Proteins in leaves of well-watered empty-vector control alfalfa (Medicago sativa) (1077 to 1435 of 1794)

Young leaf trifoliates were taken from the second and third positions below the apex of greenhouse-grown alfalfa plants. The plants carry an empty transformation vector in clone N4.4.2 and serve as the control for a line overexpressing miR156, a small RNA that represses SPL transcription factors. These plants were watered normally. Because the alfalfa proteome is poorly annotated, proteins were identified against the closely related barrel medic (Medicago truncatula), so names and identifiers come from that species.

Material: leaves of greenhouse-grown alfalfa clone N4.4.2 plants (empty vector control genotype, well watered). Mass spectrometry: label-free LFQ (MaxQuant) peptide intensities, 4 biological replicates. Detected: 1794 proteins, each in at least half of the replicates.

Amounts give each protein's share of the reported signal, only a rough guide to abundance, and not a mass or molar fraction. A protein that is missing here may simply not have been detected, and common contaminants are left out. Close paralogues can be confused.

Outer membrane OMP85 family protein (11425763): 36 ppm; Inactive purple acid phosphatase-like protein (25500579): 36 ppm; Glycoside hydrolase family 1 protein (25480320): 36 ppm, detected in 2 of 4; Translocon-associated protein subunit alpha (11421535): 36 ppm; Multiprotein bridging factor 1b-like protein (11437314): 35 ppm, detected in 3 of 4; Succinate dehydrogenase [ubiquinone] iron-sulfur subunit, mitochondrial (25485801): 35 ppm, detected in 3 of 4; MAR-binding filament-like protein, putative (11445122): 35 ppm; CC1-like splicing factor (11423679): 35 ppm; Poly(RC)-binding-like protein (25484325): 35 ppm; Pre-mRNA-processing factor 19 (MTR_1g044720): 35 ppm; Proteasome subunit beta (11442569): 35 ppm, detected in 3 of 4; Sucrose-phosphatase (SPP1): 34 ppm; inorganic diphosphatase (25501633): 34 ppm.
Pathogenesis-related thaumatin family protein (25502021): 34 ppm; Methyltransferase type 11 (11435542): 34 ppm; Putative thioredoxin-like, peroxiredoxin-like FAM213/AAED1 protein (11427133): 34 ppm; Epoxide hydrolase-like protein (25487634): 34 ppm, detected in 3 of 4; Argonaute protein 1A (25497351): 34 ppm; Putative aminoacyltransferase, E1 ubiquitin-activating enzyme (25493475): 34 ppm, detected in 3 of 4; Putative T-complex protein 1, zeta subunit (25499809): 34 ppm; L-galactono-1,4-lactone dehydrogenase (11434475): 33 ppm; [fructose-bisphosphate aldolase]-lysine N-methyltransferase (25492966): 33 ppm; Iron-sulfur cluster biosynthesis family protein (25498067): 33 ppm; Peptidyl-prolyl cis-trans isomerase (11431333): 33 ppm, detected in 3 of 4; 40S ribosomal protein S12 (11436771): 33 ppm; Putative glycosyl transferase, family 8, nucleotide-diphospho-sugar transferase (11421594): 33 ppm, detected in 3 of 4.
Heterogeneous nuclear ribonucleoprotein 27C, putative (11438007): 33 ppm; ATP-dependent protease LA (Lon) domain protein (25490238): 33 ppm, detected in 3 of 4; small monomeric GTPase (11410239): 33 ppm, detected in 3 of 4; RabGAP/TBC domain protein (MTR_1g067150): 33 ppm, detected in 3 of 4; Thioredoxin-like protein HCF164, chloroplastic (11416547): 33 ppm, detected in 3 of 4; NADPH--cytochrome P450 reductase (11429655): 33 ppm; C2 domain protein (25496384): 33 ppm; Phosphoglucan, water dikinase (25497038): 32 ppm; LRR receptor-like kinase (11445437): 32 ppm; Plastid lipid-associated protein (11440755): 32 ppm; Alpha-1,4 glucan phosphorylase (25490769): 32 ppm; Alpha/beta fold hydrolase (11434868): 32 ppm, detected in 2 of 4; Mg-protoporphyrin IX chelatase (11427480): 32 ppm.
Methylenetetrahydrofolate reductase (25482865): 31 ppm; 40S ribosomal S9-like protein (11416568): 31 ppm, detected in 3 of 4; 40S ribosomal protein S30 (11426339): 31 ppm; 3-isopropylmalate dehydrogenase (11433087): 31 ppm; cysteine desulfurase (11419692): 31 ppm; Tubulin beta chain (11414871): 31 ppm, detected in 3 of 4; Lectin kinase family protein (11430405): 31 ppm; Putative tripeptidyl-peptidase II (11436744): 31 ppm; Putative WEB family protein (11432316): 31 ppm; Guanylate-binding family protein (25493075): 30 ppm; DUF642 family protein (25479953): 30 ppm, detected in 3 of 4; Calcium-dependent lipid-binding (CaLB domain) family protein (11419824): 30 ppm, detected in 3 of 4; Pigment defective 320 protein, putative (11413709): 30 ppm, detected in 3 of 4.
Cytochrome b5-like heme/steroid-binding domain protein (11444431): 30 ppm; Plant/K24G6-12 protein (11411101): 30 ppm; RAB GTPase-like protein A5D (25500061): 30 ppm, detected in 3 of 4; 40S ribosomal protein S4 (11407262): 30 ppm; Non-specific lipid-transfer protein (11425012): 30 ppm; Ribosomal protein L1p/L10e family protein (11406763): 30 ppm; Putative tetratricopeptide-like helical domain-containing protein (25498527): 29 ppm, detected in 2 of 4; ER membrane protein complex subunit-like protein (11433699): 29 ppm; Profilin (MTR_8g102330): 29 ppm; Acyl-CoA dehydrogenase family protein (25488070): 29 ppm; 2-C-methyl-D-erythritol 4-phosphate cytidylyltransferase, chloroplastic (25494363): 29 ppm; Glutathione reductase (25484346): 29 ppm; Acetolactate synthase (ALS1): 29 ppm.
Methionyl-tRNA formyltransferase, mitochondrial (25495075): 29 ppm; Haloacid dehalogenase-like hydrolase (25501884): 29 ppm; Putative lupus La protein (25482256): 28 ppm; Pyruvate kinase (MTR_4g083330): 28 ppm, detected in 3 of 4; Pectin acetylesterase (11442062): 28 ppm; Xyloglucanase-specific endoglucanase inhibitor protein (11433285): 28 ppm, detected in 3 of 4; dihydrolipoyl dehydrogenase (11408806): 28 ppm; Putative nucleotide-binding alpha-beta plait domain, nuclear transport factor 2, NTF2-like protein (MTR_4g083150): 28 ppm; DUF3411 domain protein (25479594): 28 ppm; Mitochondrial Rho GTPase (11410750): 28 ppm; Gamma carbonic anhydrase-like protein (25482163): 28 ppm; Large ribosomal subunit protein uL22c (MTR_7g100410): 28 ppm; Tubulin alpha chain (aTUB): 28 ppm, detected in 3 of 4.
40S ribosomal protein S8 (25500268): 28 ppm; Syntaxin of plants protein (11429735): 28 ppm; 50S ribosomal protein L6 (25480870): 28 ppm; Translation initiation factor IF-3 (11438624): 28 ppm; hydroxyacylglutathione hydrolase (11405773): 28 ppm, detected in 3 of 4; Heat shock 70 kDa protein, mitochondrial (11434343): 28 ppm, detected in 2 of 4; Copper chaperone (11411763): 27 ppm; Acidic endochitinase (11428131): 27 ppm, detected in 3 of 4; Putative gamma class glutathione transferase EF1Bgamma2 (25494379): 27 ppm; Glycoside hydrolase family 3 protein (11436086): 27 ppm, detected in 3 of 4; Putative rossmann-like alpha/beta/alpha sandwich protein (11440552): 27 ppm; Small nuclear ribonucleoprotein Sm D2 (11426500): 27 ppm; Cytosol aminopeptidase family protein (MTR_2g460760): 27 ppm, detected in 2 of 4.
Lipoxygenase (MTR_1g104650): 27 ppm, detected in 3 of 4; RNA helicase (MTR_4g125970): 27 ppm; Succinate--CoA ligase [ADP-forming] subunit alpha, mitochondrial (11414653): 27 ppm; Mitochondrial substrate carrier (11442635): 27 ppm, detected in 2 of 4; Cytochrome b6 (petB): 26 ppm, detected in 3 of 4; Polyadenylate-binding protein RBP47B (11429879): 26 ppm, detected in 3 of 4; RNA-binding (RRM/RBD/RNP motif) family protein (11422261): 26 ppm, detected in 3 of 4; Subtilisin-like serine protease (25489941): 26 ppm, detected in 3 of 4; glutathione transferase (25490591): 26 ppm, detected in 3 of 4; Aldose 1-epimerase (11427981): 26 ppm; Translationally-controlled tumor protein homolog (MTR_1g083340): 26 ppm; ATP-dependent Clp protease proteolytic subunit (11445434): 26 ppm; Histone deacetylase 2a, putative (25487509): 26 ppm, detected in 3 of 4.
Putative Serpin family protein (11432294): 26 ppm, detected in 3 of 4; DEK domain chromatin associated protein (11435067): 26 ppm, detected in 3 of 4; 60S ribosomal protein L5-2 (25500767): 25 ppm; peptidylprolyl isomerase (25483886): 25 ppm; argininosuccinate synthase (11426372): 25 ppm; Matrixin family protein (11410103): 25 ppm; Malate dehydrogenase (11420535): 25 ppm, detected in 3 of 4; mannitol dehydrogenase (11413451): 25 ppm; Tocopherol cyclase (25490120): 25 ppm, detected in 3 of 4; 40S ribosomal protein S23-1 (25484043): 25 ppm; Cytochrome C oxidase (11413411): 25 ppm, detected in 3 of 4; Putative transcription factor C2H2 family (11411366): 25 ppm; Non-specific lipid-transfer protein (11434678): 25 ppm.
3-hydroxyisobutyryl-CoA hydrolase (11410121): 25 ppm; methionine--tRNA ligase (25485698): 24 ppm; Splicing factor U2af large subunit (11429844): 24 ppm, detected in 2 of 4; Putative thioredoxin-like, peroxiredoxin-like FAM213/AAED1 protein (11413408): 24 ppm; Ferredoxin (11413430): 24 ppm, detected in 3 of 4; Lipoxygenase (11430427): 24 ppm, detected in 2 of 4; Ferrochelatase (11436819): 24 ppm, detected in 3 of 4; Putative transcription regulator SWI/SNF-BAF60b family (11437910): 24 ppm, detected in 2 of 4; Pmr5/Cas1p GDSL/SGNH-like acyl-esterase family protein (11421701): 24 ppm; Glutathione synthetase (MTR_7g113880): 24 ppm, detected in 3 of 4; asparagine--tRNA ligase (11412373): 24 ppm; Pectinesterase (25502276): 23 ppm; Ubiquitin-conjugating enzyme (25487247): 23 ppm, detected in 3 of 4.
RNA polymerase sigma factor (11429595): 23 ppm; 3-dehydroquinate dehydratase/shikimate dehydrogenase (MTR_4g090620): 23 ppm, detected in 3 of 4; Stromal processing peptidase, chloroplastic (11426038): 23 ppm; 1,4-alpha-glucan-branching enzyme 1, chloroplastic/amyloplastic (11427173): 23 ppm; Fasciclin-like arabinogalactan protein (25487715): 23 ppm; 6-phosphogluconate dehydrogenase NAD-binding domain protein (11412195): 23 ppm; At4g15545-like C-terminal domain-containing protein (11422340): 23 ppm, detected in 3 of 4; Drug resistance transporter-like ABC domain protein (11434774): 23 ppm; Putative tetratricopeptide-like helical domain-containing protein (25484956): 23 ppm, detected in 2 of 4; FeS assembly protein SufD (11429389): 23 ppm; Chlororespiratory reduction 41 (11426355): 23 ppm; Ketol-acid reductoisomerase, chloroplastic (MTR_2g091205): 23 ppm; ER membrane protein complex subunit 1 (25490115): 22 ppm, detected in 3 of 4.
Dihydrolipoamide acetyltransferase component of pyruvate dehydrogenase complex (25485515): 22 ppm, detected in 3 of 4; Translocon at the outer envelope membrane ofs protein (11438484): 22 ppm; ATP citrate synthase (11407101): 22 ppm; Rossmann-fold NAD(P)-binding domain protein (25500529): 22 ppm; Acyl-coenzyme A oxidase (11435602): 22 ppm, detected in 3 of 4; D-3-phosphoglycerate dehydrogenase (11434383): 22 ppm; Phosphotransferase (25496982): 22 ppm, detected in 3 of 4; Cytochrome C oxidase, subunit VIb family protein (11426814): 22 ppm, detected in 2 of 4; Nucleosome assembly protein (11441978): 22 ppm, detected in 3 of 4; Phosphate-responsive 1 family protein (25489481): 22 ppm; Uncharacterized protein (25482941): 22 ppm; Putative tripeptidyl-peptidase II (11410429): 22 ppm; Putative transferase (25485356): 22 ppm.
Protein transporter Sec24-like CEF protein, putative (25485594): 22 ppm, detected in 3 of 4; Putative Cell division topological specificity factor MinE, calycin (11416851): 22 ppm, detected in 3 of 4; spermidine synthase (11405952): 22 ppm, detected in 2 of 4; Embryo-specific protein (25479999): 21 ppm; Putative SOUL heme-binding protein (25502484): 21 ppm; coproporphyrinogen oxidase (11425298): 21 ppm; Putative ribosomal protein S13 (25496287): 21 ppm, detected in 2 of 4; ATP synthase CF1 epsilon subunit (atpE): 21 ppm; Starch synthase, chloroplastic/amyloplastic (MTR_4g094595): 21 ppm, detected in 2 of 4; Pre-mRNA-processing-splicing factor 8 (11425902): 21 ppm, detected in 2 of 4; Chalcone-flavonone isomerase family protein (11445536): 21 ppm; Phospholipase A-2-activating protein (25492716): 21 ppm, detected in 2 of 4; glucan endo-1,3-beta-D-glucosidase (11438652): 21 ppm, detected in 3 of 4.
Monothiol glutaredoxin-S17 protein (25493175): 21 ppm, detected in 2 of 4; CSL zinc finger protein (11431189): 20 ppm; DnaJ heat shock amino-terminal domain protein (11434754): 20 ppm, detected in 3 of 4; Guanine nucleotide-exchange protein, putative (11425405): 20 ppm, detected in 3 of 4; Ribulose-phosphate 3-epimerase (25497874): 20 ppm; Eukaryotic translation initiation factor 5A (25494286): 20 ppm, detected in 2 of 4; Uncharacterized protein (25484543): 20 ppm, detected in 3 of 4; UvrB/uvrC domain protein (MTR_5g043480): 20 ppm, detected in 3 of 4; Putative transferase (25487134): 20 ppm; Epoxide hydrolase-like protein (25487635): 20 ppm, detected in 3 of 4; Putative proline--tRNA ligase (11415908): 20 ppm; Gamma carbonic anhydrase-like protein (25502016): 19 ppm; Beta-galactosidase (11412797): 19 ppm, detected in 3 of 4.
P-type Ca(2+) transporter (MTR_7g100110): 19 ppm, detected in 3 of 4; Small ribosomal subunit protein uS14c (rps14): 19 ppm; Beta-galactosidase (11419221): 19 ppm, detected in 3 of 4; Large ribosomal subunit protein bL33c (MTR_4g051350): 19 ppm; Caffeic acid O-methyltransferase (25482767): 19 ppm, detected in 2 of 4; NAD(P)-binding rossmann-fold protein (MTR_8g031610): 19 ppm; Biotin carboxyl carrier acetyl-CoA carboxylase (11436368): 19 ppm; Protein KAKU4 (11427348): 19 ppm, detected in 2 of 4; Grx4 family monothiol glutaredoxin (11433073): 19 ppm, detected in 2 of 4; Clathrin heavy chain (11420719): 19 ppm, detected in 3 of 4; Acyl-CoA-binding domain protein (11407899): 19 ppm, detected in 3 of 4; lactoylglutathione lyase (MTR_4g132270): 19 ppm; ABC transporter F family protein (11444240): 19 ppm.
Import receptor subunit TOM5-like protein (25493893): 19 ppm; glutamine--tRNA ligase (11418586): 19 ppm, detected in 3 of 4; ABC transporter family protein (25497236): 19 ppm, detected in 2 of 4; Peptide deformylase (25498044): 19 ppm, detected in 3 of 4; Lipoxygenase (11424965): 19 ppm; Beta-galactosidase (25500443): 19 ppm; SGT1-2-like protein (11436240): 19 ppm; Auxin conjugate hydrolase (IAR34): 18 ppm, detected in 3 of 4; Photosystem I reaction center subunit VI (11442004): 18 ppm; Chromophore lyase CpcT/CpeT (11425570): 18 ppm; Asparagine synthetase [glutamine-hydrolyzing] (11422697): 18 ppm, detected in 3 of 4; ATPase, AAA-type, CDC48 protein (25483983): 18 ppm, detected in 2 of 4; non-specific serine/threonine protein kinase (MTR_4g098890): 18 ppm, detected in 3 of 4.
dihydropyrimidine dehydrogenase (NADP(+)) (11414639): 18 ppm, detected in 2 of 4; RNA-binding (RRM/RBD/RNP motif) family protein (11413934): 18 ppm; Putative transcription factor C2H2 family (25488483): 18 ppm, detected in 3 of 4; Outer membrane OMP85 family protein (11406688): 18 ppm, detected in 3 of 4; Phosphate-responsive 1 family protein (25489483): 18 ppm; Mago nashi family, integral exon junction complex protein (11421539): 18 ppm, detected in 3 of 4; RNA helicase (11424505): 18 ppm, detected in 2 of 4; Putative PSP, proline-rich (25493205): 18 ppm, detected in 3 of 4; Glucose-6-phosphate 1-dehydrogenase (25495714): 18 ppm; PPPDE thiol peptidase family protein, putative (11418752): 18 ppm; Heat shock protein 81-2 (11419641): 18 ppm, detected in 2 of 4; Dirigent protein (25491434): 18 ppm, detected in 3 of 4; Eukaryotic translation initiation factor 3 subunit (25500695): 17 ppm.
Fatty acyl-CoA synthetase family protein (25491371): 17 ppm, detected in 3 of 4; Beta-xylosidase/alpha-L-arabinofuranosidase-like protein (25493289): 17 ppm, detected in 3 of 4; ABC transporter family protein (25483745): 17 ppm, detected in 3 of 4; RNA helicase (11434749): 17 ppm, detected in 3 of 4; RNA helicase (11423909): 17 ppm, detected in 3 of 4; Nucleolar protein 10 (25499275): 17 ppm, detected in 3 of 4; Putative [Ribulose-bisphosphate carboxylase]-lysine N-methyltransferase (11438503): 17 ppm; Expansin (25489833): 17 ppm, detected in 2 of 4; uridine/cytidine kinase (11444865): 17 ppm, detected in 3 of 4; Peroxidase (11416048): 17 ppm, detected in 3 of 4; Farnesyl pyrophosphate synthase 2 (11410760): 17 ppm, detected in 3 of 4; Cytochrome C oxidase subunit 5b (25491343): 17 ppm, detected in 3 of 4; Methionine aminopeptidase (11410934): 17 ppm.
Histidinol dehydrogenase, chloroplastic (11412251): 17 ppm; Pre-mRNA-splicing factor SF2-like protein (MTR_7g108810): 17 ppm; Glycerol-3-phosphate acyltransferase, chloroplastic (11428452): 17 ppm, detected in 3 of 4; soluble epoxide hydrolase (11425647): 17 ppm, detected in 2 of 4; Zinc finger C-x8-C-x5-C-x3-H type family protein (25483515): 17 ppm, detected in 3 of 4; Selenoprotein O (25485754): 17 ppm, detected in 2 of 4; Phospho-2-dehydro-3-deoxyheptonate aldolase (11418834): 17 ppm, detected in 2 of 4; Peroxisomal acetoacetyl-coenzyme A thiolase (11424070): 17 ppm, detected in 3 of 4; Isoflavone reductase (11411102): 16 ppm; non-specific serine/threonine protein kinase (11445312): 16 ppm; D-ribulose kinase (11444339): 16 ppm, detected in 2 of 4; Pyrroline-5-carboxylate reductase (11414041): 16 ppm, detected in 2 of 4; 12-oxophytodienoate reductase-like protein (11444739): 16 ppm, detected in 3 of 4.
Uncharacterized protein (25499457): 16 ppm, detected in 3 of 4; DUF2358 family protein (11436718): 16 ppm, detected in 3 of 4; leucine--tRNA ligase (MTR_4g132500): 16 ppm; choline-phosphate cytidylyltransferase (25489647): 16 ppm, detected in 3 of 4; Pectinesterase (11405415): 16 ppm, detected in 2 of 4; transketolase (11424367): 16 ppm, detected in 2 of 4; DPP6 amino-terminal domain protein (25489690): 16 ppm, detected in 3 of 4; Plant/MCA23-20 protein (11418543): 16 ppm, detected in 3 of 4; arginase (MTR_4g024940): 15 ppm, detected in 3 of 4; Histone-lysine N-methyltransferase (11414786): 15 ppm, detected in 2 of 4; mannitol dehydrogenase (11423701): 15 ppm, detected in 2 of 4; NADH:ubiquinone oxidoreductase protein (11431403): 15 ppm, detected in 3 of 4; SAP domain protein (11408942): 15 ppm, detected in 3 of 4.
ATP phosphoribosyltransferase (MTR_2g006040): 15 ppm; Divalent cation tolerance protein, CutA1 family protein (11433379): 15 ppm; 60S acidic ribosomal protein (25480680): 15 ppm; Putative xanthoxin dehydrogenase (11427061): 15 ppm; RAB GTPase-like protein A1D (25501877): 15 ppm; Ribosomal protein L15 (25489583): 15 ppm, detected in 2 of 4; FZO-like protein (11420805): 15 ppm, detected in 3 of 4; Tripeptidyl-peptidase 2 (11429200): 15 ppm, detected in 2 of 4; Actin filament bundling protein P-115-ABP (11440584): 15 ppm; protein-disulfide reductase (25501353): 15 ppm, detected in 2 of 4; Fructose-bisphosphate aldolase (25483885): 15 ppm; Heat shock factor-binding protein (MTR_1g088760): 15 ppm, detected in 3 of 4; NEDD8 ultimate buster-like protein (25488333): 15 ppm, detected in 3 of 4.
T-complex protein 1 subunit alpha (11418019): 15 ppm; Pyruvate kinase (11431881): 15 ppm, detected in 3 of 4; 26S proteasome non-ATPase regulatory subunit 4 homolog (11413707): 15 ppm, detected in 3 of 4; Chlorophyll a-b binding protein, chloroplastic (25500581): 15 ppm; 5'-methylthioadenosine/S-adenosylhomocysteine nucleosidase (11418454): 15 ppm, detected in 3 of 4; Purple acid phosphatase (11445033): 15 ppm; NADH-cytochrome b5 reductase (11437730): 15 ppm, detected in 3 of 4; Proteasome subunit alpha type (11440704): 14 ppm; Probable bifunctional methylthioribulose-1-phosphate dehydratase/enolase-phosphatase E1 (25487335): 14 ppm; Fluorescent IN BLUE LIGHT protein (11424348): 14 ppm; Acyl-peptide hydrolase-like protein (11443524): 14 ppm, detected in 3 of 4; Putative initiation factor eIF-4 gamma, MA3 (11407964): 14 ppm, detected in 2 of 4; Shikimate kinase (25495942): 14 ppm, detected in 3 of 4.
Nitrate reductase (NR2): 14 ppm, detected in 3 of 4; Calcyclin-binding protein (11444057): 14 ppm, detected in 3 of 4; threonine synthase (11423271): 14 ppm, detected in 2 of 4; Geranylgeranyl diphosphate reductase, chloroplastic (11429848): 14 ppm; 60S ribosomal protein L10-2 (25487737): 14 ppm; Alcohol acyltransferase (25496371): 14 ppm; Glutathione S-transferase (25487038): 14 ppm; Annexin (25480792): 14 ppm; Eukaryotic translation initiation factor 3 subunit M (25495361): 13 ppm, detected in 3 of 4; Glutathione reductase (25495943): 13 ppm, detected in 3 of 4; Nitrogen fixation protein NifU (11421154): 13 ppm, detected in 2 of 4; RNA recognition motif (11446619): 13 ppm, detected in 3 of 4; All-trans-retinol 13,14-reductase (25494380): 13 ppm, detected in 2 of 4.
Calcium-dependent lipid-binding (CaLB domain) family protein (11414595): 13 ppm; Leucine-rich repeat, plant specific (11428200): 13 ppm, detected in 3 of 4; Phospholipase A1 (25499200): 13 ppm; Proteasome subunit alpha type (25482164): 13 ppm; 60S ribosomal L8-like protein (11436934): 13 ppm; proline--tRNA ligase (11420887): 13 ppm, detected in 2 of 4; Pyruvate kinase (25484886): 13 ppm, detected in 2 of 4; 30S ribosomal protein S1 (11410196): 13 ppm; Aspartate aminotransferase (25490097): 13 ppm, detected in 3 of 4; Calcium-binding EF-hand protein (25492857): 13 ppm, detected in 2 of 4; Putative TLDc domain-containing protein (11410461): 13 ppm; Putative transcription factor WD40-like family (11442063): 13 ppm; Acyl-CoA thioesterase, putative (11442552): 13 ppm, detected in 3 of 4.
Plectin/S10 domain protein (25502097): 13 ppm; Maf DDB-G0281937-like protein (25482144): 13 ppm, detected in 3 of 4; 5-methyltetrahydropteroyltriglutamate--homocysteine S-methyltransferase (25495847): 13 ppm, detected in 2 of 4; methylmalonate-semialdehyde dehydrogenase (CoA acylating) (11410416): 13 ppm; ALG2-interacting protein X (11440696): 12 ppm, detected in 3 of 4; Malic enzyme (11446923): 12 ppm, detected in 2 of 4; Peroxidase (25486302): 12 ppm, detected in 2 of 4; peptidylprolyl isomerase (11440145): 12 ppm, detected in 2 of 4; soluble epoxide hydrolase (25499602): 12 ppm, detected in 3 of 4; Valine--tRNA ligase, mitochondrial (11414665): 12 ppm, detected in 3 of 4; 26S proteasome non-ATPase regulatory subunit-like protein (11440331): 12 ppm; Nucleolar protein 56 (11407456): 12 ppm; Putative ribosomal protein L22e (11429584): 12 ppm.
Kunitz type trypsin inhibitor / miraculin (11420195): 12 ppm; Non-green plastid inner envelope membrane protein (11433138): 12 ppm; Casein kinase II subunit alpha (11410839): 12 ppm, detected in 3 of 4; Putative strictosidine synthase transcription factor WD40-like family (25499972): 12 ppm, detected in 3 of 4; glutathione transferase (MTR_1g116270): 12 ppm, detected in 2 of 4; acetate--CoA ligase (MTR_7g084850): 12 ppm, detected in 2 of 4; Enoyl-CoA hydratase/isomerase family protein (11418333): 12 ppm; Putative Rho termination factor (25484254): 12 ppm, detected in 2 of 4; Eukaryotic translation initiation factor 2c, putative (25489582): 12 ppm, detected in 2 of 4; Putative nucleotide-binding alpha-beta plait domain-containing protein (11427003): 12 ppm, detected in 3 of 4; Cysteine proteinase inhibitor (11407914): 12 ppm, detected in 3 of 4; Putative thioredoxin-like protein (25485366): 12 ppm, detected in 2 of 4; DUF615 family protein (25485595): 11 ppm.
Heat shock transcription factor 8, putative (25502035): 11 ppm; UDP-glucose 6-dehydrogenase (11415271): 11 ppm, detected in 3 of 4; Putative K domain-containing protein (11423244): 11 ppm, detected in 3 of 4; Heat shock 70 kDa protein (11433061): 11 ppm, detected in 2 of 4; General regulatory factor 2 (11410442): 11 ppm; High mobility group (HMG)-box protein (25501590): 11 ppm, detected in 3 of 4; glucan endo-1,3-beta-D-glucosidase (25492868): 11 ppm; Viral A-type inclusion protein, putative (25484677): 11 ppm; Putative ubiquilin (11444847): 11 ppm; Cinnamyl alcohol dehydrogenase 1 (CAD1): 11 ppm; Centromere/microtubule-binding protein (25492817): 11 ppm; Nuclear matrix constituent-like protein, putative (25493541): 11 ppm, detected in 3 of 4; peptidylprolyl isomerase (11423961): 11 ppm, detected in 3 of 4.
Actin-related protein ARP4 (11439919): 11 ppm, detected in 2 of 4; Autophagy 3 (APG3) protein (25491869): 11 ppm, detected in 3 of 4; Methylthioribose-1-phosphate isomerase (11438158): 11 ppm, detected in 3 of 4; GrpE protein homolog (11420161): 11 ppm; Eukaryotic translation initiation factor 2 alpha (11410362): 11 ppm; Putative ankyrin repeat-containing domain-containing protein (25488497): 11 ppm, detected in 2 of 4; starch synthase (11421652): 10 ppm, detected in 2 of 4; ABC-type xenobiotic transporter (11407659): 10 ppm, detected in 3 of 4.